Hydroxycarbamic acid

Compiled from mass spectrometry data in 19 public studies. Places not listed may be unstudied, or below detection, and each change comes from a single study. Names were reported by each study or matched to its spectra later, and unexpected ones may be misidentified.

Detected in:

• blood serum (Mus musculus) [4 studies]
• cultured cells (Escherichia coli) [2 studies]
• liver (Mus musculus) [2 studies]
• duodenum (Canis lupus familiaris) [1 study]
• ileum (Canis lupus familiaris) [1 study]
• colon (Canis lupus familiaris) [1 study]
• rectum (Canis lupus familiaris) [1 study]
• whole body (Drosophila melanogaster) [1 study]
• head (Drosophila melanogaster) [1 study]
• blood plasma (Homo sapiens) [1 study]
• liver (Homo sapiens) [1 study]
• blood plasma (Mirounga angustirostris) [1 study]
• blood plasma (Mus musculus) [1 study]
• kidney (Mus musculus) [1 study]
• blood serum (Mus musculus with Pseudomonas aeruginosa) [1 study]
• bone marrow-derived macrophages (Mus musculus) [1 study]
• cecal contents (Mus musculus with Clostridium sporogenes) [1 study]
• feces (Mus musculus with Clostridium sporogenes) [1 study]
• urine (Mus musculus) [1 study]
• cecal contents (Mus musculus with Bacteroides thetaiotaomicron with Clostridium sporogenes with Escherichia coli with Clostridioides difficile) [1 study]
• duodenum (Rattus norvegicus) [1 study]
• ileum (Rattus norvegicus) [1 study]
• heart (Rattus norvegicus) [1 study]
• liver (Rattus norvegicus) [1 study]
• blood serum (Rattus norvegicus) [1 study]
• cultured cells (Saccharomyces cerevisiae) [1 study]
• cultured cells (Salmonella enterica) [1 study]
• feces (Sus scrofa) [1 study]
• feces (Sus scrofa with Escherichia coli) [1 study]

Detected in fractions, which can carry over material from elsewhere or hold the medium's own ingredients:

• cultured cells, culture medium (Escherichia coli) [1 study]